# Serum amino acids in high-fat diet obese mice versus control-diet mice

Mice fed a high-fat diet to induce obesity and insulin resistance were compared with control floxed mice. Both groups were given saline vehicle. Serum amino acids and related metabolites were measured by targeted LC-MS/MS.

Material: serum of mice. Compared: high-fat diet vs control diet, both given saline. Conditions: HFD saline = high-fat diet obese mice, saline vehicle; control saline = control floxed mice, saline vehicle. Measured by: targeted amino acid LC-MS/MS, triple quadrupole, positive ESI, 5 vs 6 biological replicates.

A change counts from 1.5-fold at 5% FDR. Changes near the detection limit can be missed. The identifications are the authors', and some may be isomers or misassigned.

Of 29 compounds tested, 2 were higher and none lower in “HFD saline” than in “control saline”.

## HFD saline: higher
• 2-Aminobutyric acid — 5.2-fold
• Taurine — 1.5-fold

2-Aminobutyric acid rises about fivefold with the high-fat diet. It is formed when 2-oxobutyrate, from threonine breakdown and cystathionine cleavage, is transaminated. Taurine is also modestly higher; part of any difference may reflect the diet's composition rather than insulin resistance itself.